Caenorhabditis elegans atic-1 (Bifunctional purine biosynthesis protein ATIC)

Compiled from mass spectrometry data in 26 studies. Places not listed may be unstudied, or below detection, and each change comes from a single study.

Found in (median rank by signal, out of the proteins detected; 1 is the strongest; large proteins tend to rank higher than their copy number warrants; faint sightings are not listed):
dauer larva: rank 280 of 3100 (1 study)
larva: rank 540 of 3300 (1 study)
whole worm: rank 430 of 1400 (1 study)
whole body: rank 910 of 4700 (7 studies, 400 to 1600)
whole animal: rank 930 of 4700 (4 studies, 260 to 1100)
young adult: rank 1000 of 5200 (2 studies, 560 to 1400)
intestine: rank 760 of 2100 (1 study)
whole organism: rank 1100 of 4100 (6 studies, 660 to 2200)
gonad: rank 1100 of 2500 (1 study)

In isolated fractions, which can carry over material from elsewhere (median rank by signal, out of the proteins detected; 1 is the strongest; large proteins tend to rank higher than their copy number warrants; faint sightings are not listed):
whole-animal lysate, soluble fraction: rank 650 of 4000 (1 study)
whole-animal lysate, insoluble fraction: rank 580 of 2700 (1 study)
whole animal, insoluble fraction: rank 1100 of 3900 (1 study)

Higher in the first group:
adult day 5 vs adult day 1 — single whole adult Caenorhabditis elegans worms — 2.5-fold (n=11)
added Sip1 vs no added chaperone — insoluble fraction of lysate from non-synchronized hsp-17 deletion Caenorhabditis elegans heated at 37 °C — 2.3-fold (n=4)
daf-2(e1370) vs wild type, both at day 15 of adulthood — whole adult C. elegans worms — 3-fold (n=4)
tif-1A RNAi vs control RNAi at adult day 12 — whole adult Caenorhabditis elegans worms fed E. coli HT115 — 1.5-fold (n=5)

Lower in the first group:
adult day 10 vs adult day 1 — single whole adult Caenorhabditis elegans worms — 2.1-fold (n=10)
adult day 10 vs adult day 5 — single whole adult Caenorhabditis elegans worms — 5.4-fold (n=10)
UV-B (60 mJ/cm2, 6 h) vs mock treatment — whole L1 larvae of Caenorhabditis elegans (wild type N2) — 2.1-fold (n=5)
UV-B (60 mJ/cm2, 6 h) vs mock treatment — whole L1 larvae of Caenorhabditis elegans lin-52(n771) mutants — 2.1-fold (n=5)
L3 larvae (exiting dauer) vs dauer larvae — whole daf-2(e1370) mutant Caenorhabditis elegans larvae — 2.9-fold (n=3)
day 6 vs day 0, wild type — insoluble protein aggregates from Caenorhabditis elegans — 2.7-fold (n=3)
ufd-3 mutant vs wild type — whole Caenorhabditis elegans worms — 1.6-fold (n=3)
added Sip1 vs no added chaperone — soluble fraction of lysate from non-synchronized hsp-17 deletion Caenorhabditis elegans heated at 37 °C — 1.9-fold (n=4)
day 15 vs day 1 of adulthood, wild type — whole adult C. elegans worms — 1.8-fold (n=4)
adult day 12 vs adult day 2, both control RNAi — whole adult Caenorhabditis elegans worms fed E. coli HT115 — 2.9-fold (n=5)
Pseudomonas aeruginosa PA14 infection vs E. coli OP50 in npr-8 mutant worms — whole adult Caenorhabditis elegans npr-8 mutant worms — 2.1-fold (n=5)
200 µg/mL silica nanoparticles vs water mock control — whole 4-day-old adult Caenorhabditis elegans EG1285 unc-47p::GFP GABAergic reporter worms — 2.2-fold (n=6)
D76N β2-microglobulin expression vs control strain — whole day-5 adult Caenorhabditis elegans (smg-1 background strain PD8120) grown at 25°C — 1.7-fold (n=3)